# I79_002218 – Guanine nucleotide-binding protein G(S) subunit alpha isoforms XLas in Cricetulus griseus [G3GWT7]

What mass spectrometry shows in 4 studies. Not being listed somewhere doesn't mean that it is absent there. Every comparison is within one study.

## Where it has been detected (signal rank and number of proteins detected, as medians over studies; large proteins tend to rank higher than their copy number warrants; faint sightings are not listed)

- CHO-K1GS cells — #550 of 4700 (1 study)
- CHO-K1 cells — #1200 of 4400 (3 studies, 1100 to 1400)

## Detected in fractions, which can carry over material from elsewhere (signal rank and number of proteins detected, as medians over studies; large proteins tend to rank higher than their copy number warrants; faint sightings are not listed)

- CHO cells, subcellular fractions pooled — #440 of 4600 (1 study)